## PGRMC1, Membrane-associated progesterone receptor component 1, Bos taurus

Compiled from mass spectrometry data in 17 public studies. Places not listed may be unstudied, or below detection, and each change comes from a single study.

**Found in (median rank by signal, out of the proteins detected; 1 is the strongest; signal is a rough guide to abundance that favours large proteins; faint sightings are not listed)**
  testis; #250 of 4400 (1 study)
  anterior pituitary; #250 of 3800 (1 study)
  liver; #200 of 720 (1 study)
  cumulus cells; #390 of 2100 (1 study)
  arcuate nucleus; #650 of 4300 (1 study)
  granulosa cells; #650 of 4100 (1 study)
  corpus luteum; #450 of 1700 (1 study)
  cerebral cortex; #520 of 1200 (1 study)
  kidney; #1100 of 5200 (1 study)
  rumen epithelium; #1200 of 3000 (1 study)
  blastocyst; #1000 of 2200 (2 studies, 880 to 1200)
  4-6 cell embryo; #1100 of 1600 (1 study)
  myoblasts; #2300 of 4800 (1 study)

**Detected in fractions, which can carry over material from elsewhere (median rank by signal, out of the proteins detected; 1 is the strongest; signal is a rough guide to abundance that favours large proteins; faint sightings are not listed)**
  liver, membranes; #79 of 1000 (1 study)
  rod outer segments, membranes; #170 of 2900 (1 study)
  ovarian cortex, decellularized extracellular matrix; #320 of 1900 (1 study)
  endometrium, decellularized extracellular matrix; #360 of 1900 (1 study)
  ovarian medulla, decellularized extracellular matrix; #400 of 2200 (1 study)
  oviduct, decellularized extracellular matrix; #460 of 2500 (1 study)
  uterine fluid, extracellular vesicles; #470 of 2100 (1 study)

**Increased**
  estrous cycle day 8-12 vs day 5-7 [corpus luteum of German Fleckvieh dairy cows]: 1.7-fold (n=8)